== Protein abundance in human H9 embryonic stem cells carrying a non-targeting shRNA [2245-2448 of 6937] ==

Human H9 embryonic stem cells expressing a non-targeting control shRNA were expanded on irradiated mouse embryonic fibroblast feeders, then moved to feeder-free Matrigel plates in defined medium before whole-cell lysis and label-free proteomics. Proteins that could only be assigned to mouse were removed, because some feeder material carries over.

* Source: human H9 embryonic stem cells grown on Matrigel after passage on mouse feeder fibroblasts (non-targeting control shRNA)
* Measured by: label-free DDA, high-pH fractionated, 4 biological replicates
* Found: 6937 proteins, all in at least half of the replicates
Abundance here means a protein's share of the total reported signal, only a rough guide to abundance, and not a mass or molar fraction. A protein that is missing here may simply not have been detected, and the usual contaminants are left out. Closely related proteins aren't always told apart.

Multidrug resistance-associated protein 1 (ABCC1): 70 ppm; SPRY domain-containing protein 4 (SPRYD4): 70 ppm; TRIO and F-actin-binding protein (TRIOBP): 70 ppm; Large ribosomal subunit protein uL29m (MRPL47): 70 ppm; Periphilin-1 (PPHLN1): 70 ppm; Cyclin-dependent kinase 12 (CDK12): 70 ppm; Queuine tRNA-ribosyltransferase catalytic subunit 1 (QTRT1): 70 ppm; Double-stranded RNA-binding protein Staufen homolog 1 (STAU1): 70 ppm; Protein kinase C iota type (PRKCI): 70 ppm; Arf-GAP with Rho-GAP domain, ANK repeat and PH domain-containing protein 1 (ARAP1): 70 ppm; Protein transport protein Sec24B (SEC24B): 69 ppm; [Pyruvate dehydrogenase (acetyl-transferring)] kinase isozyme 1, mitochondrial (PDK1): 69 ppm; Partitioning defective 3 homolog (PARD3): 69 ppm; Sorting nexin-12 (SNX12): 69 ppm; Polyadenylate-binding protein-interacting protein 1 (PAIP1): 69 ppm; Kelch-like protein 7 (KLHL7): 69 ppm; GTPase Era, mitochondrial (ERAL1): 69 ppm; Metaxin-1 (MTX1): 69 ppm; TATA-binding protein-associated factor 172 (BTAF1): 69 ppm; Conserved oligomeric Golgi complex subunit 4 (COG4): 69 ppm; Small ribosomal subunit protein mS40 (MRPS18B): 69 ppm; Agrin (AGRN): 69 ppm; Vacuolar protein sorting-associated protein VTA1 homolog (VTA1): 69 ppm; Translation initiation factor eIF2B subunit gamma (EIF2B3): 69 ppm.
Ubiquitin-fold modifier 1 (Ufm1): 69 ppm; Transgelin-2 (TAGLN2): 69 ppm; m7GpppX diphosphatase (DCPS): 69 ppm; Probable glutathione peroxidase 8 (GPX8): 68 ppm; Endoplasmic reticulum-Golgi intermediate compartment protein 1 (ERGIC1): 68 ppm; Queuine tRNA-ribosyltransferase accessory subunit 2 (QTRT2): 68 ppm; Ceramide synthase 2 (CERS2): 68 ppm; Transcription initiation factor TFIID subunit 6 (TAF6): 68 ppm; Zinc finger MYM-type protein 3 (ZMYM3): 68 ppm; Endoplasmic reticulum aminopeptidase 1 (ERAP1): 68 ppm; G-patch domain and KOW motifs-containing protein (GPKOW): 68 ppm; Pre-mRNA-processing factor 17 (CDC40): 68 ppm; Gap junction alpha-1 protein (GJA1): 68 ppm; eEF1A lysine and N-terminal methyltransferase (METTL13): 68 ppm; Oxidized purine nucleoside triphosphate hydrolase (NUDT1): 68 ppm; Cilia- and flagella-associated protein 20 (CFAP20): 68 ppm; L-aminoadipate-semialdehyde dehydrogenase-phosphopantetheinyl transferase (AASDHPPT): 68 ppm; Translocon-associated protein subunit gamma (SSR3): 68 ppm; Protein AF1q (MLLT11): 68 ppm; Glucose-6-phosphate 1-dehydrogenase (G6PD): 68 ppm; Ras-related protein Rab-8A (RAB8A): 68 ppm; Integrin alpha-6 (ITGA6): 68 ppm; Armadillo repeat-containing protein 10 (ARMC10): 68 ppm; Zinc finger CCCH domain-containing protein 13 (ZC3H13): 68 ppm.
Protein tweety homolog 3 (TTYH3): 68 ppm; Paladin (PALD1): 68 ppm; N-acetyl-D-glucosamine kinase (NAGK): 68 ppm; S-formylglutathione hydrolase (ESD): 67 ppm; Coiled-coil domain-containing protein 9 (CCDC9): 67 ppm; Transmembrane protein 14C (TMEM14C): 67 ppm; Ubiquitin carboxyl-terminal hydrolase 19 (USP19): 67 ppm; Isobutyryl-CoA dehydrogenase, mitochondrial (ACAD8): 67 ppm; Deoxynucleoside triphosphate triphosphohydrolase SAMHD1 (SAMHD1): 67 ppm; Unconventional myosin-XVIIIa (MYO18A): 67 ppm; Protein LLP homolog (LLPH): 67 ppm; Protein MIX23 (MIX23): 67 ppm; POU domain, class 2, transcription factor 1 (POU2F1): 67 ppm; Regulator of microtubule dynamics protein 3 (RMDN3): 67 ppm; Small glutamine-rich tetratricopeptide repeat-containing protein alpha (SGTA): 67 ppm; Histone H1.1 (H1-1): 67 ppm; BPTF-associated chromatin complex component 1 (BACC1): 67 ppm; Protein LTV1 homolog (LTV1): 67 ppm; Deubiquitinase OTUD6B (OTUD6B): 67 ppm; Valine--tRNA ligase, mitochondrial (VARS2): 67 ppm; Ras-related protein Rap-2b (Rap2b): 67 ppm; Mis18-binding protein 1 (MIS18BP1): 66 ppm; Paxillin (PXN): 66 ppm; UMP-CMP kinase (CMPK1): 66 ppm.
Ubiquitin carboxyl-terminal hydrolase isozyme L3 (Uchl3/Uchl4): 66 ppm; Deoxyuridine 5'-triphosphate nucleotidohydrolase, mitochondrial (DUT): 66 ppm; Matrix metalloproteinase-14 (MMP14): 66 ppm; HIG1 domain family member 1A, mitochondrial (HIGD1A): 66 ppm; Alpha-actinin-1 (ACTN1): 66 ppm; Transcription initiation factor IIE subunit beta (GTF2E2): 66 ppm; N-terminal kinase-like protein (SCYL1): 66 ppm; Small ribosomal subunit protein bS1m (MRPS28): 66 ppm; Rabankyrin-5 (ANKFY1): 66 ppm; Allograft inflammatory factor 1-like (AIF1L): 66 ppm; Protein unc-45 homolog A (UNC45A): 65 ppm; Protein S100-A11 (S100A11): 65 ppm; SR-related and CTD-associated factor 8 (SCAF8): 65 ppm; DNA-directed RNA polymerase III subunit RPC1 (POLR3A): 65 ppm; Aldehyde dehydrogenase family 16 member A1 (ALDH16A1): 65 ppm; Wings apart-like protein homolog (WAPL): 65 ppm; Protein PML (PML): 65 ppm; E3 ubiquitin-protein ligase BRE1B (RNF40): 65 ppm; NADH dehydrogenase [ubiquinone] 1 alpha subcomplex assembly factor 2 (NDUFAF2): 65 ppm; Endoplasmic reticulum membrane protein complex subunit 7 (EMC7): 65 ppm; Glutamine and serine-rich protein 1 (QSER1): 65 ppm; Quinone oxidoreductase (CRYZ): 65 ppm; Transcription factor BTF3 homolog 4 (Btf3l4): 65 ppm; Lysine-specific demethylase 2A (KDM2A): 65 ppm.
Transgelin (TAGLN): 65 ppm; Mitotic spindle assembly checkpoint protein MAD2A (MAD2L1): 65 ppm; Porphobilinogen deaminase (HMBS): 65 ppm; NADH dehydrogenase [ubiquinone] 1 alpha subcomplex subunit 13 (NDUFA13): 65 ppm; BRCA1-associated RING domain protein 1 (BARD1): 65 ppm; Regulation of nuclear pre-mRNA domain-containing protein 1B (RPRD1B): 65 ppm; U6 snRNA-associated Sm-like protein LSm2 (LSM2): 64 ppm; V-type proton ATPase 116 kDa subunit a 2 (ATP6V0A2): 64 ppm; RNA-binding protein PNO1 (PNO1): 64 ppm; Carbonyl reductase [NADPH] 3 (CBR3): 64 ppm; AT-rich interactive domain-containing protein 3A (ARID3A): 64 ppm; Tumor protein D52 (TPD52): 64 ppm; Ras-related protein Rab-3D (RAB3D): 64 ppm; Proline-rich protein PRCC (PRCC): 64 ppm; Death domain-associated protein 6 (DAXX): 64 ppm; OCIA domain-containing protein 2 (OCIAD2): 64 ppm; Elongation factor-like GTPase 1 (EFL1): 64 ppm; Phosphatidylinositol 3-kinase catalytic subunit type 3 (PIK3C3): 64 ppm; LIM and SH3 domain protein 1 (LASP1): 64 ppm; PDZ domain-containing protein GIPC1 (GIPC1): 64 ppm; Isochorismatase domain-containing protein 2 (ISOC2): 64 ppm; Nitric oxide-associated protein 1 (NOA1): 64 ppm; Inosine triphosphate pyrophosphatase (ITPA): 64 ppm; Catenin delta-1 (CTNND1): 64 ppm.
CDKN2A-interacting protein (CDKN2AIP): 64 ppm; Serine/threonine-protein phosphatase 4 regulatory subunit 2 (PPP4R2): 64 ppm; Synaptotagmin-1 (Syt1): 64 ppm; Lipid droplet-regulating VLDL assembly factor AUP1 (AUP1): 64 ppm; Small ribosomal subunit protein mS35 (MRPS35): 64 ppm; Cell surface glycoprotein MUC18 (MCAM): 64 ppm; Huntingtin-interacting protein K (HYPK): 64 ppm; CCR4-NOT transcription complex subunit 2 (CNOT2): 64 ppm; High affinity cationic amino acid transporter 1 (SLC7A1): 64 ppm; Rab GDP dissociation inhibitor alpha (GDI1): 63 ppm; Inactive tyrosine-protein kinase PRAG1 (PRAG1): 63 ppm; Calpain small subunit 1 (CAPNS1): 63 ppm; Zinc finger protein 280C (ZNF280C): 63 ppm; F-actin-capping protein subunit alpha-2 (CAPZA2): 63 ppm; Protein phosphatase 1 regulatory subunit 21 (PPP1R21): 63 ppm; L-2-hydroxyglutarate dehydrogenase, mitochondrial (L2HGDH): 63 ppm; Grancalcin (GCA): 63 ppm; Patatin-like phospholipase domain-containing protein 6 (PNPLA6): 63 ppm; Rho-related GTP-binding protein RhoG (Rhog): 63 ppm; DCC-interacting protein 13-alpha (APPL1): 63 ppm; Glutathione synthetase (GSS): 63 ppm; Disks large homolog 3 (DLG3): 63 ppm; Tyrosine-protein kinase Lck (LCK): 63 ppm; Vang-like protein 2 (VANGL2): 63 ppm.
Phospholipid-transporting ATPase IG (ATP11C): 63 ppm; Ufm1-specific protease 2 (UFSP2): 63 ppm; Coiled-coil domain-containing protein 137 (CCDC137): 63 ppm; Peroxisomal acyl-coenzyme A oxidase 1 (ACOX1): 63 ppm; DNA-directed RNA polymerase II subunit RPB7 (Polr2g): 63 ppm; SWI/SNF-related matrix-associated actin-dependent regulator of chromatin subfamily A containing DEAD/H box 1 (SMARCAD1): 63 ppm; Transmembrane protein 205 (TMEM205): 63 ppm; Band 4.1-like protein 5 (EPB41L5): 62 ppm; Astrocytic phosphoprotein PEA-15 (PEA15): 62 ppm; Nucleolus and neural progenitor protein (NEPRO): 62 ppm; CCR4-NOT transcription complex subunit 3 (CNOT3): 62 ppm; Serine/threonine-protein phosphatase 2A 56 kDa regulatory subunit alpha isoform (PPP2R5A): 62 ppm; MAU2 chromatid cohesion factor homolog (MAU2): 62 ppm; Glutamine amidotransferase-like class 1 domain-containing protein 3, mitochondrial (GATD3): 62 ppm; Vacuolar protein sorting-associated protein 53 homolog (VPS53): 62 ppm; N(G),N(G)-dimethylarginine dimethylaminohydrolase 1 (DDAH1): 62 ppm; Small nuclear ribonucleoprotein E (Snrpe): 62 ppm; C2 domain-containing protein 5 (C2CD5): 62 ppm; Ras-related protein Rap-1b (RAP1B/RAP1BL): 62 ppm; Large ribosomal subunit protein mL53 (MRPL53): 62 ppm; Protein kinase C and casein kinase substrate in neurons protein 1 (PACSIN1): 62 ppm; UBX domain-containing protein 1 (UBXN1): 62 ppm; TraB domain-containing protein (TRABD): 62 ppm; NADH dehydrogenase [ubiquinone] 1 alpha subcomplex subunit 2 (NDUFA2): 62 ppm.
Regulator of nonsense transcripts 3B (UPF3B): 62 ppm; BAG family molecular chaperone regulator 2 (BAG2): 62 ppm; Signal peptide peptidase (HM13): 62 ppm; CTD small phosphatase-like protein 2 (CTDSPL2): 62 ppm; Saccharopine dehydrogenase-like oxidoreductase (SCCPDH): 62 ppm; F-box-like/WD repeat-containing protein TBL1XR1 (TBL1XR1): 61 ppm; Rho guanine nucleotide exchange factor 10 (ARHGEF10): 61 ppm; STE20-like serine/threonine-protein kinase (SLK): 61 ppm; THO complex subunit 3 (THOC3): 61 ppm; Phosphatidate cytidylyltransferase 2 (CDS2): 61 ppm; Cyclic AMP-responsive element-binding protein 1 (Creb1): 61 ppm; Glutaredoxin-related protein 5, mitochondrial (GLRX5): 61 ppm; NAD-dependent protein deacetylase sirtuin-1 (SIRT1): 61 ppm; NADH dehydrogenase [ubiquinone] iron-sulfur protein 7, mitochondrial (NDUFS7): 61 ppm; RNA-binding protein 33 (RBM33): 61 ppm; Chromatin assembly factor 1 subunit A (CHAF1A): 61 ppm; Unconventional myosin-Id (MYO1D): 61 ppm; 1-phosphatidylinositol 4,5-bisphosphate phosphodiesterase gamma-1 (PLCG1): 61 ppm; Active regulator of SIRT1 (RPS19BP1): 61 ppm; Cartilage-associated protein (CRTAP): 61 ppm; Ras-related protein Ral-B (RALB): 61 ppm; WD repeat and FYVE domain-containing protein 1 (WDFY1): 61 ppm; Conserved oligomeric Golgi complex subunit 7 (COG7): 61 ppm; Ribosome-releasing factor 2, mitochondrial (GFM2): 61 ppm.
Ferritin light chain (FTL): 61 ppm; 60S ribosomal export protein NMD3 (NMD3): 61 ppm; Supervillin (SVIL): 60 ppm; Elongation factor Ts, mitochondrial (TSFM): 60 ppm; Eukaryotic translation initiation factor 2D (EIF2D): 60 ppm; Conserved oligomeric Golgi complex subunit 3 (COG3): 60 ppm; Sperm-associated antigen 5 (SPAG5): 60 ppm; ELKS/Rab6-interacting/CAST family member 1 (ERC1): 60 ppm; A-kinase anchor protein 17A (AKAP17A): 60 ppm; Calponin-3 (CNN3): 60 ppm; Ribosomal protein S6 kinase alpha-1 (RPS6KA1): 60 ppm; Tyrosine-protein kinase CSK (CSK): 60 ppm.